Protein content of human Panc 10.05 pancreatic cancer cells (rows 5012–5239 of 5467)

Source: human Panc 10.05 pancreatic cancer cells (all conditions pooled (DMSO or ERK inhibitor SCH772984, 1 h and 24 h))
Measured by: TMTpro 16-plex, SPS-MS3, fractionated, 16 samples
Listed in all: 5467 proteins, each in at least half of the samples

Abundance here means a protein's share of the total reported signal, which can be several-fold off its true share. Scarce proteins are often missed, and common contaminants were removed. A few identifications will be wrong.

5012. CLGN – Calmegin — 3.6 ppm
5013. CCDC14 – Coiled-coil domain-containing protein 14 — 3.6 ppm
5014. PLIN4 – Perilipin-4 — 3.5 ppm
5015. GOLGA7 – Golgin subfamily A member 7 — 3.5 ppm
5016. CIAO3 – Cytosolic iron-sulfur assembly component 3 — 3.5 ppm
5017. MED10 – Mediator of RNA polymerase II transcription subunit 10 — 3.5 ppm
5018. B3GALT6 – Beta-1,3-galactosyltransferase 6 — 3.5 ppm
5019. PHAF1 – Phagosome assembly factor 1 — 3.5 ppm
5020. DVL3 – Segment polarity protein dishevelled homolog DVL-3 — 3.5 ppm
5021. FBRSL1 – Fibrosin-1-like protein — 3.5 ppm
5022. CSNK1G3 – Casein kinase I isoform gamma-3 — 3.5 ppm
5023. SLC11A2 – Natural resistance-associated macrophage protein 2 — 3.5 ppm
5024. NRGN – Neurogranin — 3.5 ppm
5025. STK17B – Serine/threonine-protein kinase 17B — 3.5 ppm
5026. C1orf50 – Uncharacterized protein C1orf50 — 3.4 ppm
5027. SLC7A6 – Y+L amino acid transporter 2 — 3.4 ppm
5028. CDR2 – Cerebellar degeneration-related protein 2 — 3.4 ppm
5029. ZNF143 – Zinc finger protein 143 — 3.4 ppm
5030. RAB3IP – Rab-3A-interacting protein — 3.4 ppm
5031. CARD11 – Caspase recruitment domain-containing protein 11 — 3.4 ppm
5032. QPCTL – Glutaminyl-peptide cyclotransferase-like protein — 3.4 ppm
5033. CENPU – Centromere protein U — 3.4 ppm
5034. DPM3 – Dolichol-phosphate mannosyltransferase subunit 3 — 3.4 ppm
5035. B4GALT7 – Beta-1,4-galactosyltransferase 7 — 3.4 ppm
5036. TMEM231 – Transmembrane protein 231 — 3.4 ppm
5037. BIRC5 – Baculoviral IAP repeat-containing protein 5 — 3.4 ppm
5038. PAPOLG – Poly(A) polymerase gamma — 3.4 ppm
5039. DMXL2 – DmX-like protein 2 — 3.4 ppm
5040. ABCA3 – Phospholipid-transporting ATPase ABCA3 — 3.4 ppm
5041. MAPK9 – Mitogen-activated protein kinase 9 — 3.4 ppm
5042. STYX – Serine/threonine/tyrosine-interacting protein — 3.4 ppm
5043. DENND4A – C-myc promoter-binding protein — 3.4 ppm
5044. OSTM1 – Osteopetrosis-associated transmembrane protein 1 — 3.4 ppm
5045. MMS22L – Protein MMS22-like — 3.3 ppm
5046. NOL12 – Nucleolar protein 12 — 3.3 ppm
5047. BMI1 – Polycomb complex protein BMI-1 — 3.3 ppm
5048. MSL1 – Male-specific lethal 1 homolog — 3.3 ppm
5049. CNOT6 – CCR4-NOT transcription complex subunit 6 — 3.3 ppm
5050. KLHL9/KLHL13 – Kelch-like protein 9 — 3.3 ppm
5051. TRPT1 – tRNA 2'-phosphotransferase 1 — 3.3 ppm
5052. PNPLA8 – Calcium-independent phospholipase A2-gamma — 3.3 ppm
5053. YRDC – Threonylcarbamoyl-AMP synthase — 3.3 ppm
5054. ECHDC3 – Enoyl-CoA hydratase domain-containing protein 3, mitochondrial — 3.3 ppm
5055. ZFYVE9 – Zinc finger FYVE domain-containing protein 9 — 3.3 ppm
5056. TMEM9 – Proton-transporting V-type ATPase complex assembly regulator TMEM9 — 3.3 ppm
5057. PCDHGB5/PCDHGB1/PCDHGB2 – Protocadherin gamma-B5 — 3.3 ppm
5058. ODF2 – Outer dense fiber protein 2 — 3.3 ppm
5059. LRRC8D – Volume-regulated anion channel subunit LRRC8D — 3.3 ppm
5060. FBXO9 – F-box only protein 9 — 3.3 ppm
5061. PKIA – cAMP-dependent protein kinase inhibitor alpha — 3.3 ppm
5062. LYST – Lysosomal-trafficking regulator — 3.2 ppm
5063. PBX2 – Pre-B-cell leukemia transcription factor 2 — 3.2 ppm
5064. RFXAP – Regulatory factor X-associated protein — 3.2 ppm
5065. PNMA1 – Paraneoplastic antigen Ma1 — 3.2 ppm
5066. UGCG – Ceramide glucosyltransferase — 3.2 ppm
5067. ZNF195 – Zinc finger protein 195 — 3.2 ppm
5068. SPIRE1 – Protein spire homolog 1 — 3.2 ppm
5069. STX10 – Syntaxin-10 — 3.2 ppm
5070. ZNF579 – Zinc finger protein 579 — 3.2 ppm
5071. AKAP10 – A-kinase anchor protein 10, mitochondrial — 3.2 ppm
5072. UPRT – Uracil phosphoribosyltransferase homolog — 3.2 ppm
5073. SREK1IP1 – Protein SREK1IP1 — 3.2 ppm
5074. RBM41 – RNA-binding protein 41 — 3.2 ppm
5075. PDE6D – Retinal rod rhodopsin-sensitive cGMP 3',5'-cyclic phosphodiesterase subunit delta — 3.2 ppm
5076. TOR2A – Torsin-2A — 3.2 ppm
5077. MAT1A – S-adenosylmethionine synthase isoform type-1 — 3.2 ppm
5078. AP5S1 – AP-5 complex subunit sigma-1 — 3.1 ppm
5079. SUPT7L – STAGA complex 65 subunit gamma — 3.1 ppm
5080. AGGF1 – Angiogenic factor with G patch and FHA domains 1 — 3.1 ppm
5081. UMAD1 – UBAP1-MVB12-associated (UMA)-domain containing protein 1 — 3.1 ppm
5082. CDS1 – Phosphatidate cytidylyltransferase 1 — 3.1 ppm
5083. C6orf136 – Uncharacterized protein C6orf136 — 3.1 ppm
5084. PRKAR2B – cAMP-dependent protein kinase type II-beta regulatory subunit — 3.1 ppm
5085. MINDY2 – Ubiquitin carboxyl-terminal hydrolase MINDY-2 — 3.1 ppm
5086. CCDC40 – Coiled-coil domain-containing protein 40 — 3.1 ppm
5087. RNF187 – E3 ubiquitin-protein ligase RNF187 — 3.1 ppm
5088. PPP4R3B – Serine/threonine-protein phosphatase 4 regulatory subunit 3B — 3.1 ppm
5089. TUBE1 – Tubulin epsilon chain — 3.1 ppm
5090. SEC22A – Vesicle-trafficking protein SEC22a — 3.1 ppm
5091. AP5M1 – AP-5 complex subunit mu-1 — 3.1 ppm
5092. DENND2B – DENN domain-containing protein 2B — 3.1 ppm
5093. NAV2 – Neuron navigator 2 — 3.1 ppm
5094. TBPL1 – TATA box-binding protein-like 1 — 3.1 ppm
5095. MATN2 – Matrilin-2 — 3.1 ppm
5096. TK2 – Thymidine kinase 2, mitochondrial — 3.1 ppm
5097. DVL1/DVL1P1 – Segment polarity protein dishevelled homolog DVL-1 — 3.1 ppm
5098. RNF4 – E3 ubiquitin-protein ligase RNF4 — 3.1 ppm
5099. TMEM238 – Transmembrane protein 238 — 3 ppm
5100. TMEM168 – Transmembrane protein 168 — 3 ppm
5101. MIEN1 – Migration and invasion enhancer 1 — 3 ppm
5102. IFT80 – Intraflagellar transport protein 80 homolog — 3 ppm
5103. WDR83 – WD repeat domain-containing protein 83 — 3 ppm
5104. GTF2A2 – Transcription initiation factor IIA subunit 2 — 3 ppm
5105. SLC35F6 – Solute carrier family 35 member F6 — 3 ppm
5106. GPAM – Glycerol-3-phosphate acyltransferase 1, mitochondrial — 3 ppm
5107. ORC6 – Origin recognition complex subunit 6 — 3 ppm
5108. WDR47 – WD repeat-containing protein 47 — 3 ppm
5109. RGL3 – Ral guanine nucleotide dissociation stimulator-like 3 — 3 ppm
5110. SLC25A36 – Solute carrier family 25 member 36 — 3 ppm
5111. RLF – Zinc finger protein Rlf — 3 ppm
5112. ESCO2 – N-acetyltransferase ESCO2 — 3 ppm
5113. TRPC4AP – Short transient receptor potential channel 4-associated protein — 3 ppm
5114. DOLPP1 – Dolichyldiphosphatase 1 — 3 ppm
5115. HOMER1 – Homer protein homolog 1 — 2.9 ppm
5116. NTN4 – Netrin-4 — 2.9 ppm
5117. NUDT22 – Uridine diphosphate glucose pyrophosphatase NUDT22 — 2.9 ppm
5118. WDR13 – WD repeat-containing protein 13 — 2.9 ppm
5119. IMPA2 – Inositol monophosphatase 2 — 2.9 ppm
5120. ZNF581 – Zinc finger protein 581 — 2.9 ppm
5121. PEX12 – Peroxisome assembly protein 12 — 2.9 ppm
5122. CHCHD1 – Small ribosomal subunit protein mS37 — 2.9 ppm
5123. WDCP – WD repeat and coiled-coil-containing protein — 2.9 ppm
5124. NSUN4 – 5-cytosine rRNA methyltransferase NSUN4 — 2.9 ppm
5125. FHIP1B – FHF complex subunit HOOK-interacting protein 1B — 2.9 ppm
5126. AMDHD2 – N-acetylglucosamine-6-phosphate deacetylase — 2.9 ppm
5127. RFXANK – DNA-binding protein RFXANK — 2.8 ppm
5128. LYRM4 – LYR motif-containing protein 4 — 2.8 ppm
5129. PLEKHB2 – Pleckstrin homology domain-containing family B member 2 — 2.8 ppm
5130. PHF1 – PHD finger protein 1 — 2.8 ppm
5131. TAB3 – TGF-beta-activated kinase 1 and MAP3K7-binding protein 3 — 2.8 ppm
5132. LIN37 – Protein lin-37 homolog — 2.8 ppm
5133. ROGDI – Protein rogdi homolog — 2.8 ppm
5134. CDC42BPG – Serine/threonine-protein kinase MRCK gamma — 2.8 ppm
5135. CAMK1D – Calcium/calmodulin-dependent protein kinase type 1D — 2.8 ppm
5136. TMEM185B/TMEM185A – Transmembrane protein 185B — 2.8 ppm
5137. SORT1 – Sortilin — 2.8 ppm
5138. SGK2 – Serine/threonine-protein kinase Sgk2 — 2.8 ppm
5139. BTN2A1 – Butyrophilin subfamily 2 member A1 — 2.8 ppm
5140. MTRF1L – Peptide chain release factor 1-like, mitochondrial — 2.8 ppm
5141. DNMT3A – DNA (cytosine-5)-methyltransferase 3A — 2.7 ppm
5142. PDGFC – Platelet-derived growth factor C — 2.7 ppm
5143. MBLAC2 – Acyl-coenzyme A thioesterase MBLAC2 — 2.7 ppm
5144. ANGEL1 – Protein angel homolog 1 — 2.7 ppm
5145. TMEM132A – Transmembrane protein 132A — 2.7 ppm
5146. JUN – Transcription factor Jun — 2.7 ppm
5147. GTF3A – Transcription factor IIIA — 2.7 ppm
5148. FBXW5 – F-box/WD repeat-containing protein 5 — 2.7 ppm
5149. TADA1 – Transcriptional adapter 1 — 2.6 ppm
5150. ALPK1 – Alpha-protein kinase 1 — 2.6 ppm
5151. UBP1 – Upstream-binding protein 1 — 2.6 ppm
5152. ZNF511 – Zinc finger protein 511 — 2.6 ppm
5153. TMUB1 – Transmembrane and ubiquitin-like domain-containing protein 1 — 2.6 ppm
5154. MEST – Mesoderm-specific transcript homolog protein — 2.6 ppm
5155. SNX11 – Sorting nexin-11 — 2.6 ppm
5156. APBA3 – Amyloid-beta A4 precursor protein-binding family A member 3 — 2.6 ppm
5157. KIFC3 – Kinesin-like protein KIFC3 — 2.5 ppm
5158. GIPC2 – PDZ domain-containing protein GIPC2 — 2.5 ppm
5159. CERS5 – Ceramide synthase 5 — 2.5 ppm
5160. HGFAC – Hepatocyte growth factor activator serine protease — 2.5 ppm
5161. PISD – Phosphatidylserine decarboxylase proenzyme, mitochondrial — 2.5 ppm
5162. PTRH1 – Peptidyl-tRNA hydrolase — 2.5 ppm
5163. TSPAN3 – Tetraspanin-3 — 2.5 ppm
5164. CNKSR1 – Connector enhancer of kinase suppressor of ras 1 — 2.5 ppm
5165. KMT2C – Histone-lysine N-methyltransferase 2C — 2.5 ppm
5166. USF1 – Upstream stimulatory factor 1 — 2.5 ppm
5167. PPTC7 – Protein phosphatase PTC7 homolog — 2.5 ppm
5168. TPRG1L – Tumor protein p63-regulated gene 1-like protein — 2.5 ppm
5169. SIGIRR – Single Ig IL-1-related receptor — 2.5 ppm
5170. C2orf76 – UPF0538 protein C2orf76 — 2.5 ppm
5171. ENTR1 – Endosome-associated-trafficking regulator 1 — 2.5 ppm
5172. MTBP – Mdm2-binding protein — 2.5 ppm
5173. CDC7 – Cell division cycle 7-related protein kinase — 2.5 ppm
5174. TMEM41B – Transmembrane protein 41B — 2.5 ppm
5175. CDKN2B/CDKN2A – Cyclin-dependent kinase 4 inhibitor B — 2.5 ppm
5176. FBXL19 – F-box/LRR-repeat protein 19 — 2.4 ppm
5177. MUS81 – Structure-specific endonuclease subunit MUS81 — 2.4 ppm
5178. NEK6 – Serine/threonine-protein kinase Nek6 — 2.4 ppm
5179. B3GNT9 – UDP-GlcNAc:betaGal beta-1,3-N-acetylglucosaminyltransferase 9 — 2.4 ppm
5180. TRAPPC2B/TRAPPC2 – Trafficking protein particle complex subunit 2B — 2.4 ppm
5181. CHML – Rab proteins geranylgeranyltransferase component A 2 — 2.4 ppm
5182. ZSWIM8 – Zinc finger SWIM domain-containing protein 8 — 2.4 ppm
5183. SHANK2 – SH3 and multiple ankyrin repeat domains protein 2 — 2.4 ppm
5184. ZCCHC4 – rRNA N(6)-adenosine-methyltransferase ZCCHC4 — 2.4 ppm
5185. LIMK1 – LIM domain kinase 1 — 2.4 ppm
5186. ZNF252P-AS1 – Putative uncharacterized protein ZNF252P-AS1 — 2.3 ppm
5187. UBTD1 – Ubiquitin domain-containing protein 1 — 2.3 ppm
5188. DGCR8 – Microprocessor complex subunit DGCR8 — 2.3 ppm
5189. UBE2B – Ubiquitin-conjugating enzyme E2 B — 2.3 ppm
5190. CLUAP1 – Clusterin-associated protein 1 — 2.3 ppm
5191. BCL2L15 – Bcl-2-like protein 15 — 2.3 ppm
5192. MITD1 – MIT domain-containing protein 1 — 2.3 ppm
5193. ANKRD54 – Ankyrin repeat domain-containing protein 54 — 2.3 ppm
5194. CDCA7L – Cell division cycle-associated 7-like protein — 2.3 ppm
5195. KLHL11 – Kelch-like protein 11 — 2.3 ppm
5196. NHLRC3 – NHL repeat-containing protein 3 — 2.3 ppm
5197. DCAF15 – DDB1- and CUL4-associated factor 15 — 2.3 ppm
5198. CTDSP1 – Carboxy-terminal domain RNA polymerase II polypeptide A small phosphatase 1 — 2.3 ppm
5199. SLC27A1 – Long-chain fatty acid transport protein 1 — 2.3 ppm
5200. LCOR – Ligand-dependent corepressor — 2.3 ppm
5201. GALNT6 – Polypeptide N-acetylgalactosaminyltransferase 6 — 2.3 ppm
5202. TNFRSF1A – Tumor necrosis factor receptor superfamily member 1A — 2.3 ppm
5203. TARS3 – Threonine--tRNA ligase 2, cytoplasmic — 2.3 ppm
5204. ZER1 – Protein zer-1 homolog — 2.3 ppm
5205. TOP3A – DNA topoisomerase 3-alpha — 2.3 ppm
5206. TYK2 – Non-receptor tyrosine-protein kinase TYK2 — 2.2 ppm
5207. ACTR6 – Actin-related protein 6 — 2.2 ppm
5208. YBEY – Endoribonuclease YbeY — 2.2 ppm
5209. COA5 – Cytochrome c oxidase assembly factor 5 — 2.2 ppm
5210. CDAN1 – Codanin-1 — 2.2 ppm
5211. ASXL2 – Putative Polycomb group protein ASXL2 — 2.2 ppm
5212. COMMD2 – COMM domain-containing protein 2 — 2.2 ppm
5213. MCTS2 – Malignant T-cell-amplified sequence 2 — 2.2 ppm
5214. CLN3 – Battenin — 2.2 ppm
5215. TMBIM1 – Protein lifeguard 3 — 2.2 ppm
5216. ERO1B – ERO1-like protein beta — 2.2 ppm
5217. DNAJC25 – DnaJ homolog subfamily C member 25 — 2.2 ppm
5218. TMEM160 – Transmembrane protein 160 — 2.2 ppm
5219. CLK2 – Dual specificity protein kinase CLK2 — 2.2 ppm
5220. NME6 – Nucleoside diphosphate kinase 6 — 2.2 ppm
5221. TMEM184B – Transmembrane protein 184B — 2.2 ppm
5222. DCBLD1 – Discoidin, CUB and LCCL domain-containing protein 1 — 2.2 ppm
5223. RPS6KB2 – Ribosomal protein S6 kinase beta-2 — 2.2 ppm
5224. ULK3 – Serine/threonine-protein kinase ULK3 — 2.1 ppm
5225. SETD9 – SET domain-containing protein 9 — 2.1 ppm
5226. PDCL – Phosducin-like protein — 2.1 ppm
5227. FOXP4 – Forkhead box protein P4 — 2.1 ppm
5228. ATRN – Attractin — 2.1 ppm
5229. SLC25A25 – Mitochondrial adenyl nucleotide antiporter SLC25A25 — 2.1 ppm
5230. FBH1 – F-box DNA helicase 1 — 2.1 ppm
5231. THUMPD2 – U6 snRNA (guanine-N(2))-methyltransferase THUMPD2 — 2.1 ppm
5232. PIK3CA – Phosphatidylinositol 4,5-bisphosphate 3-kinase catalytic subunit alpha isoform — 2.1 ppm
5233. FAM43A – Protein FAM43A — 2.1 ppm
5234. SH2B1 – SH2B adapter protein 1 — 2.1 ppm
5235. CREG1 – Protein CREG1 — 2.1 ppm
5236. GJB2 – Gap junction beta-2 protein — 2.1 ppm
5237. SENP2 – Sentrin-specific protease 2 — 2.1 ppm
5238. ABTB3 – Ankyrin repeat- and BTB/POZ domain-containing protein 3 — 2.1 ppm
5239. FEM1B – Protein fem-1 homolog B — 2.1 ppm